== Whole proteome of Neurospora crassa cultures, wild type and naa50 knockout combined [1-198 of 3573] ==

Protein extracts from the filamentous fungus Neurospora crassa, a wild-type strain and a strain lacking naa50, were compared by stable-isotope dimethyl labelling. Each strain's peptides carry a light or heavy chemical tag, and the two are mixed and measured together, so combining both signals gives a ranking of protein amounts across the two strains. Naa50 is the catalytic subunit of the NatE N-terminal acetyltransferase, and the study looked for proteins whose lysine acetylation depends on it. This list comes from the unenriched full proteome, not the acetylation-enriched fraction.

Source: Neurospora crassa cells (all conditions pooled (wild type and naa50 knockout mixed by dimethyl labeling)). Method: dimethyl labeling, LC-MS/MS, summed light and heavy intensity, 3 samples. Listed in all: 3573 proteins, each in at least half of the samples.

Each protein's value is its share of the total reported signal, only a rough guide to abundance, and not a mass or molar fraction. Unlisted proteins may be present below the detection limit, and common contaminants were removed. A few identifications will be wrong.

Gene	Description	Abundance (%)
met-8	Methionine synthase	1.5
gpd-1	Glyceraldehyde-3-phosphate dehydrogenase	1.5
tef-1	Elongation factor 1-alpha	1.4
pgk-1	Phosphoglycerate kinase	1.2
nmt-1	Thiamine biosynthesis protein NMT-1	1
cot-3	Elongation factor 2	1
emp-7	Enolase	0.94
NCU06110	Thiamine thiazole synthase	0.88
adh-1	Alcohol dehydrogenase 1	0.76
for	Serine hydroxymethyltransferase, cytosolic	0.71
cfp	Pyruvate decarboxylase	0.71
pma-1	Plasma membrane ATPase	0.66
hsp70-2	Heat shock protein 70	0.62
atp-1	ATP synthase subunit alpha, mitochondrial	0.61
pdx-1	Probable pyridoxal 5'-phosphate synthase subunit pdx-1	0.61
fba	Fructose-bisphosphate aldolase	0.61
hsps-1	Heat shock 70 kDa protein	0.6
NCU03826	Elongation factor 1-gamma	0.58
hex-1	Woronin body major protein	0.58
NCU03757	60S ribosomal protein L4-A	0.57
NCU02136	Transaldolase	0.56
NCU06047	40S ribosomal protein S2	0.53
NCU07922	Elongation factor 3	0.51
hsp70-5	Hsp70-like protein	0.5
emp-6	Phosphoglycerate mutase	0.5
rpl-28	Large ribosomal subunit protein uL15	0.5
NCU02181	40S ribosomal protein S4	0.49
tca-15	Malate dehydrogenase	0.49
rps1	Small ribosomal subunit protein eS1	0.47
ace-8	Pyruvate kinase	0.46
NCU00634	Ribosomal protein L14	0.46
gcy-1	Gld1	0.45
NCU01328	Transketolase	0.43
NCU00413	60S ribosomal protein L2	0.42
cel-2	Fatty acid synthase beta subunit dehydratase	0.42
rpl-3	Large ribosomal subunit protein uL3	0.42
aac	ADP,ATP carrier protein	0.42
B7H23.070	Mitochondrial outer membrane protein porin	0.41
crp-10	Cytoplasmic ribosomal protein 10	0.38
NCU04779	60S ribosomal protein L8	0.37
hsp80	Heat shock protein 80	0.37
suc	Pyruvate carboxylase	0.37
rpl-5	Large ribosomal subunit protein uL18	0.37
nfh-2	14-3-3 family protein 7	0.36
act	Actin	0.36
un-25	60S ribosomal protein L13	0.35
pyr-3	Multifunctional protein pyr-3	0.35
mig-6	Zinc-containing alcohol dehydrogenase	0.35
cys-18	Adenosylhomocysteinase	0.34
NCU10051	Flavohemoglobin	0.34
lys-5	Homocitrate synthase	0.34
tif-1	ATP-dependent RNA helicase eIF4A	0.34
pgi-1	Glucose-6-phosphate isomerase	0.33
un-16	40S ribosomal protein S9	0.33
rhd	Mitochondrial peroxiredoxin PRX1	0.33
atp-2	ATP synthase subunit beta, mitochondrial	0.33
NCU08344	60s ribosomal protein	0.31
NCU00935	PH domain-containing protein	0.31
cel-1	Fatty acid synthase alpha subunit reductase	0.31
hh2b	Histone H2B	0.31
rps-16	Small ribosomal subunit protein uS9	0.3
NCU07027	Alpha-1,4 glucan phosphorylase	0.3
tca-3	Aconitate hydratase, mitochondrial	0.3
naf-1	Nucleosome assembly protein	0.29
NCU03038	40S ribosomal protein S13	0.29
crp-15	Small ribosomal subunit protein eS7	0.29
eth-1	S-adenosylmethionine synthase	0.29
NCU06783	ATP citrate lyase	0.28
NCU06892	40S ribosomal protein S20	0.28
NCU02407	Dihydrolipoyl dehydrogenase	0.28
NCU02797	UTP--glucose-1-phosphate uridylyltransferase	0.27
hH4-1	Histone H4	0.27
p0	Large ribosomal subunit protein uL10	0.27
NCU08411	Aspartate aminotransferase	0.27
hsp88	Heat shock protein hsp88	0.26
NCU01948	Ribosomal protein Srp1	0.26
crp-28	Small ribosomal subunit protein uS12	0.26
rpl-17	Large ribosomal subunit protein uL22	0.26
ppm-2	6-phosphogluconate dehydrogenase, decarboxylating	0.26
crp-63	Large ribosomal subunit protein eL32	0.26
NCU00422	Curved DNA-binding protein	0.26
tca-5	Isocitrate dehydrogenase	0.26
NCU00475	40S ribosomal protein S18	0.25
crp-74	Large ribosomal subunit protein uL1	0.25
NCU08389	60S ribosomal protein L20	0.24
rpl-7	Large ribosomal subunit protein uL30	0.24
NCU09228	Aminopeptidase	0.24
NCU02707	60S ribosomal protein L6	0.24
NCU10498	60S ribosomal protein L35	0.24
NCU00018	Cell division control protein Cdc48	0.24
cit-1	Citrate synthase, mitochondrial	0.24
NCU08502	40S ribosomal protein S6	0.24
gdh	NADP-specific glutamate dehydrogenase	0.24
NCU05488	RNA-binding protein Vip1	0.24
inl	Inositol-3-phosphate synthase	0.23
NCU08964	60S ribosomal protein L10	0.23
NCU03988	60S ribosomal protein L18	0.23
cpc-2	Small ribosomal subunit protein RACK1	0.23
ilv-2	Ketol-acid reductoisomerase, mitochondrial	0.23
ucr-1	Cytochrome b-c1 complex subunit 2, mitochondrial	0.22
pep	Mitochondrial-processing peptidase subunit beta	0.22
NCU05804	Ribosomal protein L19	0.22
gua-3	GMP synthase	0.22
aga-1	Arginase	0.22
rpl-24	Large ribosomal subunit protein eL24	0.21
NCU03102	40S ribosomal protein S11	0.21
tif-51	Eukaryotic translation initiation factor 5A	0.21
NCU09041	L-xylulose reductase	0.21
cut-1	HAD-superfamily hydrolase	0.21
NCU00225	HABP4_PAI-RBP1 domain-containing protein	0.21
B14D6.310	Probable ATP-citrate synthase subunit 1	0.21
tca-16	Malate dehydrogenase	0.2
NCU07826	40S ribosomal protein S19	0.2
leu-6	Leucine--tRNA ligase, cytoplasmic	0.2
ad-5	Bifunctional purine biosynthesis protein	0.2
cyc-1	Cytochrome c	0.2
hsp60	Heat shock protein 60	0.2
NCU07153	Glutamate carboxypeptidase	0.2
ndk-1	Nucleoside diphosphate kinase	0.19
NCU00979	60S acidic ribosomal protein P2	0.19
NCU03565	Ribosomal protein L26	0.19
ipp-1	Inorganic pyrophosphatase	0.19
arg-3	Carbamoyl phosphate synthase arginine-specific large chain, mitochondrial	0.19
cyt-20	Valine--tRNA ligase, mitochondrial	0.19
NCU01439	D-3-phosphoglycerate dehydrogenase	0.19
cys-11	Sulfate adenylyltransferase	0.18
his-3	Histidine biosynthesis trifunctional protein	0.18
crp-46	Large ribosomal subunit protein uL13	0.18
crp-6	Small ribosomal subunit protein eS27	0.18
tca-9	Succinate--CoA ligase [ADP-forming] subunit beta, mitochondrial	0.18
arg-1	Argininosuccinate synthase	0.18
csr-1	Peptidyl-prolyl cis-trans isomerase, mitochondrial	0.18
NCU00405	Glycyl-tRNA synthetase 1	0.18
NCU02744	60S ribosomal protein L9	0.18
NCU05288	Rab GDP dissociation inhibitor	0.18
rpl-15	Large ribosomal subunit protein eL15	0.17
NCU03897	RNA binding effector protein Scp160	0.17
tca-12	Succinate dehydrogenase [ubiquinone] flavoprotein subunit, mitochondrial	0.17
grp78	Endoplasmic reticulum chaperone BiP	0.17
NCU02571	Acetyl-CoA acetyltransferase	0.17
NCU03748	Saccharopine dehydrogenase	0.17
NCU06035	Elongation factor 1-beta	0.17
emp-3	ATP-dependent 6-phosphofructokinase	0.17
atp-5	ATP synthase subunit 5, mitochondrial	0.17
NCU06210	Ribosomal_L28e domain-containing protein	0.17
spe-3	Spermidine synthase	0.17
tca-6	Isocitrate dehydrogenase	0.17
NCU00692	Chaperone dnaK	0.17
NCU09109	60S ribosomal protein L33	0.16
NCU03561	Mitochondrial carrier protein	0.16
ota	Ornithine aminotransferase	0.16
arg-10	Argininosuccinate lyase	0.16
NCU09111	Glucose-6-phosphate 1-dehydrogenase	0.16
tub-2	Tubulin beta chain	0.16
NCU09223	Protein disulfide-isomerase	0.16
ubi::crp-6	Ubiquitin-ribosomal protein eS31 fusion protein	0.16
ace-2	Pyruvate dehydrogenase E1 component subunit alpha	0.16
NCU00706	60S ribosomal protein L44	0.15
NCU06432	40S ribosomal protein S12	0.15
rps-5	Small ribosomal subunit protein uS7	0.15
arg-12	Ornithine carbamoyltransferase	0.15
NCU08535	Acetyl-CoA carboxylase	0.15
eif3a	Eukaryotic translation initiation factor 3 subunit A	0.15
tca-7	2-oxoglutarate dehydrogenase E1 component	0.15
NCU06226	60S ribosomal protein L25	0.15
NCU03737	Elongation factor Tu	0.15
NCU06743	S10_plectin domain-containing protein	0.15
NCU05390	Mitochondrial phosphate carrier protein	0.15
NCU05304	Nuclear segregation protein	0.14
NCU03575	Isoleucyl-tRNA synthetase	0.14
mig-3	12-oxophytodienoate reductase 1	0.14
pabp-1	Polyadenylate-binding protein, cytoplasmic and nuclear	0.14
NCU07562	60S ribosomal protein L43	0.14
ad-4	Adenylosuccinate lyase	0.14
NCU03302	60S ribosomal protein L36	0.14
clu1	Clustered mitochondria protein homolog	0.14
crp-27	Small ribosomal subunit protein uS8	0.14
NCU00915	Aspartyl-tRNA synthetase	0.14
NCU04303	Asparagine synthetase 2	0.14
rps-25	Small ribosomal subunit protein eS25	0.14
NCU08888	Phenylalanyl-tRNA synthetase subunit beta	0.14
NCU08330	DJ-1_PfpI domain-containing protein	0.14
NCU03922	3-hydroxy-3-methylglutaryl coenzyme A synthase	0.13
tca-4	Isocitrate dehydrogenase	0.13
atp-3	ATP synthase subunit 4, mitochondrial	0.13
aro-1	Pentafunctional AROM polypeptide	0.13
NCU00575	Glucokinase	0.13
NCU06661	60S ribosomal protein L22	0.13
tpi-1	Triosephosphate isomerase	0.13
NCU01824	UDP-galactopyranose mutase	0.13
cys-4	Sulfite reductase beta subunit	0.12
NCU07857	60S ribosomal protein L34	0.12
ALA1	Alanine--tRNA ligase	0.12
NCU08500	40S ribosomal protein S8	0.12
ad-3A	Phosphoribosylaminoimidazole-succinocarboxamide synthase	0.12
nfh-1	DNA damage checkpoint protein rad24	0.12
rps-17	Small ribosomal subunit protein eS17	0.12
nip-1	Eukaryotic translation initiation factor 3 subunit C	0.12

Glycolytic enzymes (glyceraldehyde-3-phosphate dehydrogenase, phosphoglycerate kinase, enolase), translation elongation factors and methionine synthase lead the ranking. Two thiamine biosynthesis proteins, NMT-1 and thiazole synthase, also rank very high. HEX-1, the main protein of the fungus-specific Woronin bodies that plug septal pores in damaged hyphae, is among the most abundant proteins.